Butyrophilin subfamily 1 member A1 (Btn1a1) in Mus musculus

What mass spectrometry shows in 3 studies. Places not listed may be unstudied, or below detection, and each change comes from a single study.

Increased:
- oocytes isolated from mouse ovaries | postnatal day 10 vs day 5 | 2.1-fold (n=6)
- oocytes isolated from mouse ovaries | postnatal day 15 vs day 10 | 1.9-fold (n=6)

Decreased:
- purified monocytic myeloid-derived suppressor cells differentiated ex vivo from bone marrow of C57BL/6 mice vs ex vivo differentiated bone marrow-derived myeloid cells of C57BL/6 mice cultured in B16F0-MCSF conditioned medium | monocytic MDSC vs TAM | 12-fold (n=3)
- spleen of C57BL/6J mice | 4 weeks vs 1 week of age | 1.8-fold (n=10)
- spleen of C57BL/6J mice | 8 weeks vs 4 weeks of age | 2.7-fold (n=10)